PF3D7_1003800 (U5 small nuclear ribonucleoprotein component, putative), Plasmodium falciparum

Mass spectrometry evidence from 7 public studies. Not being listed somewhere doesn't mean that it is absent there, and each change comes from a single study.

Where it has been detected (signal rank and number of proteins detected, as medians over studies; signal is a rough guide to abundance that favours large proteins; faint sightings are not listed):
- cultured cells (Plasmodium falciparum with Homo sapiens)  rank 280 of 2500 (1 study)
- cultured cells  rank 640 of 3800 (2 studies, 620 to 670)
- gametocytes  rank 780 of 4300 (1 study)
- asexual blood stage (Plasmodium falciparum with Homo sapiens)  rank 920 of 5900 (1 study)
- stage V gametocytes  rank 1100 of 2300 (1 study)

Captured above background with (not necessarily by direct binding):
- anti-GFP immunoprecipitates from soluble extracts of Plasmodium falciparum 3D7 late trophozoites and schizonts; GEXP15-HA-GFP IP vs parental strain IP: 3.8x (n=3)
- streptavidin pull-downs from schizont-stage Plasmodium falciparum NF54 parasites cultured in human erythrocytes; PfSAMS-GFP-BirA pull-down vs wild-type NF54 control pull-down: 4.9x (n=3)